## Polr3c DNA-directed RNA polymerase III subunit RPC3 in Rattus norvegicus

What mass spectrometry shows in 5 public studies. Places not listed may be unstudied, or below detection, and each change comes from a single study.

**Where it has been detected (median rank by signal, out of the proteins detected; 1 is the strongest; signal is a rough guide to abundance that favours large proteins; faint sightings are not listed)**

- cultured neuronal cells [rank 990 of 6300 (1 study)]
- INS-1E cells [rank 2800 of 10000 (1 study)]
- heart primordium [rank 2500 of 7200 (1 study)]
- primitive heart tube [rank 2900 of 7100 (1 study)]
- neurointermediate lobe of pituitary [rank 4700 of 7800 (1 study)]
- heart [rank 4700 of 6700 (1 study)]

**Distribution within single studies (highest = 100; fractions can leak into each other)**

- fractions of INS-1E cells: cytoplasm 100, whole 64, membranes 34, nucleus 26

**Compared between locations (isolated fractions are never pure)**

- Rattus norvegicus INS-1E cells | membrane fraction vs total lysate | 2.4x lower (n=3)
- Rattus norvegicus INS-1E cells | nucleus vs total lysate | 2.6x lower (n=3)